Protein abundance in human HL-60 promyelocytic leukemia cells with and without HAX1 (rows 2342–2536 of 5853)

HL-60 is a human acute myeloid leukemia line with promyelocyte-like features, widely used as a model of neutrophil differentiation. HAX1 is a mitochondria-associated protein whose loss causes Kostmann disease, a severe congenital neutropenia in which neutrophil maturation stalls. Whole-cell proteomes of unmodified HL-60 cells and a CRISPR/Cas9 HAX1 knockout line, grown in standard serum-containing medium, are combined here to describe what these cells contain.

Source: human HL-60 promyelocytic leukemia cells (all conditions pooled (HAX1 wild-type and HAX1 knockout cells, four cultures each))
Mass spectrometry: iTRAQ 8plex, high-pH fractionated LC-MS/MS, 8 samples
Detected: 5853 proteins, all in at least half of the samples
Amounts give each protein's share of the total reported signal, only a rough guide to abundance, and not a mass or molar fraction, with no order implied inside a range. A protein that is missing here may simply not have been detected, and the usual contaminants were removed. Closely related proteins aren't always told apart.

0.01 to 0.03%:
{"symbol": "ABRAXAS2", "accession": "Q15018", "protein name": "BRISC complex subunit Abraxas 2"}
{"symbol": "ABT1", "accession": "Q9ULW3", "protein name": "Activator of basal transcription 1"}
{"symbol": "ACAT2", "accession": "Q9BWD1", "protein name": "Acetyl-CoA acetyltransferase, cytosolic"}
{"symbol": "ADPGK", "accession": "Q9BRR6", "protein name": "ADP-dependent glucokinase"}
{"symbol": "AFG2B", "accession": "Q9BVQ7", "protein name": "ATPase family gene 2 protein homolog B"}
{"symbol": "ANKFY1", "accession": "Q9P2R3", "protein name": "Rabankyrin-5"}
{"symbol": "ARID3B", "accession": "Q8IVW6", "protein name": "AT-rich interactive domain-containing protein 3B"}
{"symbol": "ARL8B/ARL8A", "accession": "Q9NVJ2", "protein name": "ADP-ribosylation factor-like protein 8B"}
{"symbol": "ARMC8", "accession": "Q8IUR7", "protein name": "Armadillo repeat-containing protein 8"}
{"symbol": "ASF1A", "accession": "Q9Y294", "protein name": "Histone chaperone ASF1A"}
{"symbol": "ATP5F1D", "accession": "P30049", "protein name": "ATP synthase F(1) complex subunit delta, mitochondrial"}
{"symbol": "ATP6V1E1", "accession": "P36543", "protein name": "V-type proton ATPase subunit E 1"}
{"symbol": "AURKB", "accession": "Q96GD4", "protein name": "Aurora kinase B"}
{"symbol": "BCS1L", "accession": "Q9Y276", "protein name": "Mitochondrial chaperone BCS1"}
{"symbol": "BRAP", "accession": "Q7Z569", "protein name": "BRCA1-associated protein"}
{"symbol": "BRD1", "accession": "O95696", "protein name": "Bromodomain-containing protein 1"}
{"symbol": "CAPNS1", "accession": "P04632", "protein name": "Calpain small subunit 1"}
{"symbol": "CARM1", "accession": "Q86X55", "protein name": "Histone-arginine methyltransferase CARM1"}
{"symbol": "CCDC88A", "accession": "Q3V6T2", "protein name": "Girdin"}
{"symbol": "CCNK", "accession": "O75909", "protein name": "Cyclin-K"}
{"symbol": "CDC16", "accession": "Q13042", "protein name": "Cell division cycle protein 16 homolog"}
{"symbol": "CHCHD2/CHCHD2P9", "accession": "Q9Y6H1", "protein name": "Coiled-coil-helix-coiled-coil-helix domain-containing protein 2"}
{"symbol": "CISD1", "accession": "Q9NZ45", "protein name": "CDGSH iron-sulfur domain-containing protein 1"}
{"symbol": "CLPP", "accession": "Q16740", "protein name": "ATP-dependent Clp protease proteolytic subunit, mitochondrial"}
{"symbol": "CNOT2", "accession": "Q9NZN8", "protein name": "CCR4-NOT transcription complex subunit 2"}
{"symbol": "COMMD6", "accession": "Q7Z4G1", "protein name": "COMM domain-containing protein 6"}
{"symbol": "COMMD9", "accession": "Q9P000", "protein name": "COMM domain-containing protein 9"}
{"symbol": "COPS5", "accession": "Q92905", "protein name": "COP9 signalosome complex subunit 5"}
{"symbol": "COPS7B", "accession": "Q9H9Q2", "protein name": "COP9 signalosome complex subunit 7b"}
{"symbol": "CPSF7", "accession": "Q8N684", "protein name": "Cleavage and polyadenylation specificity factor subunit 7"}
{"symbol": "CSNK1D", "accession": "P48730", "protein name": "Casein kinase I isoform delta"}
{"symbol": "CXorf38", "accession": "Q8TB03", "protein name": "Uncharacterized protein CXorf38"}
{"symbol": "DDI2", "accession": "Q5TDH0", "protein name": "Protein DDI1 homolog 2"}
{"symbol": "DDT/DDTL", "accession": "P30046", "protein name": "D-dopachrome decarboxylase"}
{"symbol": "DDX28", "accession": "Q9NUL7", "protein name": "Probable ATP-dependent RNA helicase DDX28"}
{"symbol": "DENR", "accession": "O43583", "protein name": "Density-regulated protein"}
{"symbol": "DIS3L2", "accession": "Q8IYB7", "protein name": "DIS3-like exonuclease 2"}
{"symbol": "DNPEP", "accession": "Q9ULA0", "protein name": "Aspartyl aminopeptidase"}
{"symbol": "DNTTIP1", "accession": "Q9H147", "protein name": "Deoxynucleotidyltransferase terminal-interacting protein 1"}
{"symbol": "DPH1", "accession": "Q9BZG8", "protein name": "2-(3-amino-3-carboxypropyl)histidine synthase subunit 1"}
{"symbol": "DTL", "accession": "Q9NZJ0", "protein name": "Denticleless protein homolog"}
{"symbol": "EIF4E2", "accession": "O60573", "protein name": "Eukaryotic translation initiation factor 4E type 2"}
{"symbol": "ERCC5", "accession": "P28715", "protein name": "DNA excision repair protein ERCC-5"}
{"symbol": "ERGIC3", "accession": "Q9Y282", "protein name": "Endoplasmic reticulum-Golgi intermediate compartment protein 3"}
{"symbol": "ESS2", "accession": "Q96DF8", "protein name": "Splicing factor ESS-2 homolog"}
{"symbol": "FAHD2A/FAHD2B", "accession": "Q96GK7", "protein name": "Oxaloacetate tautomerase FAHD2A, mitochondrial"}
{"symbol": "FAM3C", "accession": "Q92520", "protein name": "Protein FAM3C"}
{"symbol": "FBXO22", "accession": "Q8NEZ5", "protein name": "F-box only protein 22"}
{"symbol": "FCHSD2", "accession": "O94868", "protein name": "F-BAR and double SH3 domains protein 2"}
{"symbol": "FGD3", "accession": "Q5JSP0", "protein name": "FYVE, RhoGEF and PH domain-containing protein 3"}
{"symbol": "FOXRED1", "accession": "Q96CU9", "protein name": "FAD-dependent oxidoreductase domain-containing protein 1"}
{"symbol": "FRG1", "accession": "Q14331", "protein name": "Protein FRG1"}
{"symbol": "GABARAPL2", "accession": "P60520", "protein name": "Gamma-aminobutyric acid receptor-associated protein-like 2"}
{"symbol": "GCC2", "accession": "Q8IWJ2", "protein name": "GRIP and coiled-coil domain-containing protein 2"}
{"symbol": "GEMIN4", "accession": "P57678", "protein name": "Gem-associated protein 4"}
{"symbol": "GMFB", "accession": "P60983", "protein name": "Glia maturation factor beta"}
{"symbol": "GNS", "accession": "P15586", "protein name": "N-acetylglucosamine-6-sulfatase"}
{"symbol": "GOLIM4", "accession": "O00461", "protein name": "Golgi integral membrane protein 4"}
{"symbol": "GSK3B", "accession": "P49841", "protein name": "Glycogen synthase kinase-3 beta"}
{"symbol": "HACL1", "accession": "Q9UJ83", "protein name": "2-hydroxyacyl-CoA lyase 1"}
{"symbol": "HAUS6", "accession": "Q7Z4H7", "protein name": "HAUS augmin-like complex subunit 6"}
{"symbol": "HCCS", "accession": "P53701", "protein name": "Holocytochrome c-type synthase"}
{"symbol": "HEBP1", "accession": "Q9NRV9", "protein name": "Heme-binding protein 1"}
{"symbol": "HMGN5", "accession": "P82970", "protein name": "High mobility group nucleosome-binding domain-containing protein 5"}
{"symbol": "IBA57", "accession": "Q5T440", "protein name": "Iron-sulfur cluster assembly factor IBA57, mitochondrial"}
{"symbol": "IFI16", "accession": "Q16666", "protein name": "Gamma-interferon-inducible protein 16"}
{"symbol": "IMPACT", "accession": "Q9P2X3", "protein name": "Protein IMPACT"}
{"symbol": "IPO8", "accession": "O15397", "protein name": "Importin-8"}
{"symbol": "ISOC1", "accession": "Q96CN7", "protein name": "Isochorismatase domain-containing protein 1"}
{"symbol": "ITPR1", "accession": "Q14643", "protein name": "Inositol 1,4,5-trisphosphate-gated calcium channel ITPR1"}
{"symbol": "ITSN2", "accession": "Q9NZM3", "protein name": "Intersectin-2"}
{"symbol": "KIAA0930", "accession": "Q6ICG6", "protein name": "Uncharacterized protein KIAA0930"}
{"symbol": "L3HYPDH", "accession": "Q96EM0", "protein name": "Trans-3-hydroxy-L-proline dehydratase"}
{"symbol": "LAMTOR1", "accession": "Q6IAA8", "protein name": "Ragulator complex protein LAMTOR1"}
{"symbol": "LANCL1", "accession": "O43813", "protein name": "Glutathione S-transferase LANCL1"}
{"symbol": "LARP4B", "accession": "Q92615", "protein name": "La-related protein 4B"}
{"symbol": "LRIF1", "accession": "Q5T3J3", "protein name": "Ligand-dependent nuclear receptor-interacting factor 1"}
{"symbol": "LRPAP1", "accession": "P30533", "protein name": "Alpha-2-macroglobulin receptor-associated protein"}
{"symbol": "LSM2", "accession": "Q9Y333", "protein name": "U6 snRNA-associated Sm-like protein LSm2"}
{"symbol": "MAGT1", "accession": "Q9H0U3", "protein name": "Dolichyl-diphosphooligosaccharide--protein glycosyltransferase subunit MAGT1"}
{"symbol": "MAN2A1", "accession": "Q16706", "protein name": "Alpha-mannosidase 2"}
{"symbol": "MAP4K2", "accession": "Q12851", "protein name": "Mitogen-activated protein kinase kinase kinase kinase 2"}
{"symbol": "MAP4K4", "accession": "O95819", "protein name": "Mitogen-activated protein kinase kinase kinase kinase 4"}
{"symbol": "MAP7D1", "accession": "Q3KQU3", "protein name": "MAP7 domain-containing protein 1"}
{"symbol": "MED17", "accession": "Q9NVC6", "protein name": "Mediator of RNA polymerase II transcription subunit 17"}
{"symbol": "MIA2/CTAGE1", "accession": "Q96PC5", "protein name": "Melanoma inhibitory activity protein 2"}
{"symbol": "MIX23", "accession": "Q4VC31", "protein name": "Protein MIX23"}
{"symbol": "MKLN1", "accession": "Q9UL63", "protein name": "Muskelin"}
{"symbol": "MLKL", "accession": "Q8NB16", "protein name": "Mixed lineage kinase domain-like protein"}
{"symbol": "MMS22L", "accession": "Q6ZRQ5", "protein name": "Protein MMS22-like"}
{"symbol": "MRI1", "accession": "Q9BV20", "protein name": "Methylthioribose-1-phosphate isomerase"}
{"symbol": "MRPL2", "accession": "Q5T653", "protein name": "Large ribosomal subunit protein uL2m"}
{"symbol": "MRPL28", "accession": "Q13084", "protein name": "Large ribosomal subunit protein bL28m"}
{"symbol": "MRPL35", "accession": "Q9NZE8", "protein name": "Large ribosomal subunit protein bL35m"}
{"symbol": "MRPS30", "accession": "Q9NP92", "protein name": "Large ribosomal subunit protein mL65"}
{"symbol": "MRPS7", "accession": "Q9Y2R9", "protein name": "Small ribosomal subunit protein uS7m"}
{"symbol": "MRRF", "accession": "Q96E11", "protein name": "Ribosome-recycling factor, mitochondrial"}
{"symbol": "MTCH2", "accession": "Q9Y6C9", "protein name": "Mitochondrial carrier homolog 2"}
{"symbol": "MTMR6", "accession": "Q9Y217", "protein name": "Phosphatidylinositol-3,5-bisphosphate 3-phosphatase MTMR6"}
{"symbol": "MYCBP", "accession": "Q99417", "protein name": "c-Myc-binding protein"}
{"symbol": "MYH14", "accession": "Q7Z406", "protein name": "Myosin-14"}
{"symbol": "N4BP1", "accession": "O75113", "protein name": "NEDD4-binding protein 1"}
{"symbol": "NAA35", "accession": "Q5VZE5", "protein name": "N-alpha-acetyltransferase 35, NatC auxiliary subunit"}
{"symbol": "NADK2", "accession": "Q4G0N4", "protein name": "NAD kinase 2, mitochondrial"}
{"symbol": "NARS2", "accession": "Q96I59", "protein name": "Asparaginyl-tRNA synthetase"}
{"symbol": "NDE1", "accession": "Q9NXR1", "protein name": "Nuclear distribution protein nudE homolog 1"}
{"symbol": "NDUFAF2", "accession": "Q8N183", "protein name": "NADH dehydrogenase [ubiquinone] 1 alpha subcomplex assembly factor 2"}
{"symbol": "NECAP2", "accession": "Q9NVZ3", "protein name": "Adaptin ear-binding coat-associated protein 2"}
{"symbol": "NLE1", "accession": "Q9NVX2", "protein name": "Notchless protein homolog 1"}
{"symbol": "NOM1", "accession": "Q5C9Z4", "protein name": "Nucleolar MIF4G domain-containing protein 1"}
{"symbol": "NT5DC1", "accession": "Q5TFE4", "protein name": "5'-nucleotidase domain-containing protein 1"}
{"symbol": "NTPCR", "accession": "Q9BSD7", "protein name": "Cancer-related nucleoside-triphosphatase"}
{"symbol": "OSBPL1A", "accession": "Q9BXW6", "protein name": "Oxysterol-binding protein-related protein 1"}
{"symbol": "OSTF1", "accession": "Q92882", "protein name": "Osteoclast-stimulating factor 1"}
{"symbol": "PDIA5", "accession": "Q14554", "protein name": "Protein disulfide-isomerase A5"}
{"symbol": "PIKFYVE", "accession": "Q9Y2I7", "protein name": "1-phosphatidylinositol 3-phosphate 5-kinase"}
{"symbol": "PIP4K2B", "accession": "P78356", "protein name": "Phosphatidylinositol 5-phosphate 4-kinase type-2 beta"}
{"symbol": "POLR3C", "accession": "Q9BUI4", "protein name": "DNA-directed RNA polymerase III subunit RPC3"}
{"symbol": "PPP1R18", "accession": "Q6NYC8", "protein name": "Phostensin"}
{"symbol": "PPP4R2", "accession": "Q9NY27", "protein name": "Serine/threonine-protein phosphatase 4 regulatory subunit 2"}
{"symbol": "PTPA", "accession": "Q15257", "protein name": "Serine/threonine-protein phosphatase 2A activator"}
{"symbol": "PTPN2", "accession": "P17706", "protein name": "Tyrosine-protein phosphatase non-receptor type 2"}
{"symbol": "PUM2", "accession": "Q8TB72", "protein name": "Pumilio homolog 2"}
{"symbol": "RAB1B", "accession": "Q9H0U4", "protein name": "Ras-related protein Rab-1B"}
{"symbol": "RABGAP1", "accession": "Q9Y3P9", "protein name": "Rab GTPase-activating protein 1"}
{"symbol": "RARS2", "accession": "Q5T160", "protein name": "Probable arginine--tRNA ligase, mitochondrial"}
{"symbol": "RBM42", "accession": "Q9BTD8", "protein name": "RNA-binding protein 42"}
{"symbol": "RCL1", "accession": "Q9Y2P8", "protein name": "RNA 3'-terminal phosphate cyclase-like protein"}
{"symbol": "REPS1", "accession": "Q96D71", "protein name": "RalBP1-associated Eps domain-containing protein 1"}
{"symbol": "RER1", "accession": "O15258", "protein name": "Protein RER1"}
{"symbol": "RHOT2", "accession": "Q8IXI1", "protein name": "Mitochondrial Rho GTPase 2"}
{"symbol": "RINT1", "accession": "Q6NUQ1", "protein name": "RAD50-interacting protein 1"}
{"symbol": "RPA3", "accession": "P35244", "protein name": "Replication protein A 14 kDa subunit"}
{"symbol": "RPL30", "accession": "P62888", "protein name": "Large ribosomal subunit protein eL30"}
{"symbol": "RPS6KA3", "accession": "P51812", "protein name": "Ribosomal protein S6 kinase alpha-3"}
{"symbol": "RPUSD4", "accession": "Q96CM3", "protein name": "Pseudouridylate synthase RPUSD4, mitochondrial"}
{"symbol": "RRP15", "accession": "Q9Y3B9", "protein name": "RRP15-like protein"}
{"symbol": "RRP36", "accession": "Q96EU6", "protein name": "Ribosomal RNA processing protein 36 homolog"}
{"symbol": "RRP8", "accession": "O43159", "protein name": "Ribosomal RNA-processing protein 8"}
{"symbol": "S100A11", "accession": "P31949", "protein name": "Protein S100-A11"}
{"symbol": "SAAL1", "accession": "Q96ER3", "protein name": "Protein SAAL1"}
{"symbol": "SATB2", "accession": "Q9UPW6", "protein name": "DNA-binding protein SATB2"}
{"symbol": "SETD1A", "accession": "O15047", "protein name": "Histone-lysine N-methyltransferase SETD1A"}
{"symbol": "SFSWAP", "accession": "Q12872", "protein name": "Splicing factor, suppressor of white-apricot homolog"}
{"symbol": "SHCBP1", "accession": "Q8NEM2", "protein name": "SHC SH2 domain-binding protein 1"}
{"symbol": "SKIC3", "accession": "Q6PGP7", "protein name": "Superkiller complex protein 3"}
{"symbol": "SLC25A11", "accession": "Q02978", "protein name": "Mitochondrial 2-oxoglutarate/malate carrier protein"}
{"symbol": "SLTM", "accession": "Q9NWH9", "protein name": "SAFB-like transcription modulator"}
{"symbol": "SMARCAD1", "accession": "Q9H4L7", "protein name": "SWI/SNF-related matrix-associated actin-dependent regulator of chromatin subfamily A containing DEAD/H box 1"}
{"symbol": "SMG1", "accession": "Q96Q15", "protein name": "Serine/threonine-protein kinase SMG1"}
{"symbol": "SNRPD1", "accession": "P62314", "protein name": "Small nuclear ribonucleoprotein Sm D1"}
{"symbol": "SPCS2", "accession": "Q15005", "protein name": "Signal peptidase complex subunit 2"}
{"symbol": "SPR", "accession": "P35270", "protein name": "Sepiapterin reductase"}
{"symbol": "SRA1", "accession": "Q9HD15", "protein name": "Steroid receptor RNA activator 1"}
{"symbol": "SRP9", "accession": "P49458", "protein name": "Signal recognition particle 9 kDa protein"}
{"symbol": "SRSF11", "accession": "Q05519", "protein name": "Serine/arginine-rich splicing factor 11"}
{"symbol": "SRSF2", "accession": "Q01130", "protein name": "Serine/arginine-rich splicing factor 2"}
{"symbol": "SRSF3", "accession": "P84103", "protein name": "Serine/arginine-rich splicing factor 3"}
{"symbol": "STT3B", "accession": "Q8TCJ2", "protein name": "Dolichyl-diphosphooligosaccharide--protein glycosyltransferase subunit STT3B"}
{"symbol": "STX10", "accession": "O60499", "protein name": "Syntaxin-10"}
{"symbol": "STX7", "accession": "O15400", "protein name": "Syntaxin-7"}
{"symbol": "SUMF2", "accession": "Q8NBJ7", "protein name": "Inactive C-alpha-formylglycine-generating enzyme 2"}
{"symbol": "TARBP1", "accession": "Q13395", "protein name": "tRNA (guanosine(18)-2'-O)-methyltransferase TARBP1"}
{"symbol": "TBC1D13", "accession": "Q9NVG8", "protein name": "TBC1 domain family member 13"}
{"symbol": "TESC", "accession": "Q96BS2", "protein name": "Calcineurin B homologous protein 3"}
{"symbol": "TIMM13", "accession": "Q9Y5L4", "protein name": "Mitochondrial import inner membrane translocase subunit Tim13"}
{"symbol": "TLE3", "accession": "Q04726", "protein name": "Transducin-like enhancer protein 3"}
{"symbol": "TNKS1BP1", "accession": "Q9C0C2", "protein name": "182 kDa tankyrase-1-binding protein"}
{"symbol": "TRIM56", "accession": "Q9BRZ2", "protein name": "E3 ubiquitin-protein ligase TRIM56"}
{"symbol": "TRUB1", "accession": "Q8WWH5", "protein name": "Pseudouridylate synthase TRUB1"}
{"symbol": "TSEN54", "accession": "Q7Z6J9", "protein name": "tRNA-splicing endonuclease subunit Sen54"}
{"symbol": "TTC27", "accession": "Q6P3X3", "protein name": "Tetratricopeptide repeat protein 27"}
{"symbol": "TWNK", "accession": "Q96RR1", "protein name": "Twinkle mtDNA helicase"}
{"symbol": "TXN2", "accession": "Q99757", "protein name": "Thioredoxin, mitochondrial"}
{"symbol": "TXNDC17", "accession": "Q9BRA2", "protein name": "Thioredoxin domain-containing protein 17"}
{"symbol": "UBAP2", "accession": "Q5T6F2", "protein name": "Ubiquitin-associated protein 2"}
{"symbol": "UBFD1", "accession": "O14562", "protein name": "Ubiquitin domain-containing protein UBFD1"}
{"symbol": "UBL4A", "accession": "P11441", "protein name": "Ubiquitin-like protein 4A"}
{"symbol": "UBXN4", "accession": "Q92575", "protein name": "UBX domain-containing protein 4"}
{"symbol": "UGT3A2", "accession": "Q3SY77", "protein name": "UDP-glucuronosyltransferase 3A2"}
{"symbol": "USP4", "accession": "Q13107", "protein name": "Ubiquitin carboxyl-terminal hydrolase 4"}
{"symbol": "UTP11", "accession": "Q9Y3A2", "protein name": "Probable U3 small nucleolar RNA-associated protein 11"}
{"symbol": "VPS26B", "accession": "Q4G0F5", "protein name": "Vacuolar protein sorting-associated protein 26B"}
{"symbol": "WASHC2A/WASHC2C", "accession": "Q641Q2", "protein name": "WASH complex subunit 2A"}
{"symbol": "WASHC4", "accession": "Q2M389", "protein name": "WASH complex subunit 4"}
{"symbol": "WDR11", "accession": "Q9BZH6", "protein name": "WD repeat-containing protein 11"}
{"symbol": "WDR76", "accession": "Q9H967", "protein name": "WD repeat-containing protein 76"}
{"symbol": "WIZ", "accession": "O95785", "protein name": "Protein Wiz"}
{"symbol": "XPNPEP3", "accession": "Q9NQH7", "protein name": "Xaa-Pro aminopeptidase 3"}
{"symbol": "XRN1", "accession": "Q8IZH2", "protein name": "5'-3' exoribonuclease 1"}
{"symbol": "YY1", "accession": "P25490", "protein name": "Transcriptional repressor protein YY1"}
{"symbol": "ZCCHC3", "accession": "Q9NUD5", "protein name": "Zinc finger CCHC domain-containing protein 3"}
{"symbol": "ZFP36L2", "accession": "P47974", "protein name": "mRNA decay activator protein ZFP36L2"}
{"symbol": "ZNF24", "accession": "P17028", "protein name": "Zinc finger protein 24"}
{"symbol": "ZNF830", "accession": "Q96NB3", "protein name": "Zinc finger protein 830"}